GADD45GIP1, Large ribosomal subunit protein mL64, Equus caballus [ENSECAP00000002555]

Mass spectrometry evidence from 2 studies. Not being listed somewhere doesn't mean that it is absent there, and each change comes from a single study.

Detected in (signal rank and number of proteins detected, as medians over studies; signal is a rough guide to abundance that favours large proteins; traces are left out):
right atrium — rank 1800 of 3000 (1 study)
left ventricle — rank 2000 of 3600 (2 studies, 1400 to 2600)
left atrium — rank 2400 of 3800 (2 studies, 1800 to 3000)
right ventricle — rank 3000 of 4600 (1 study)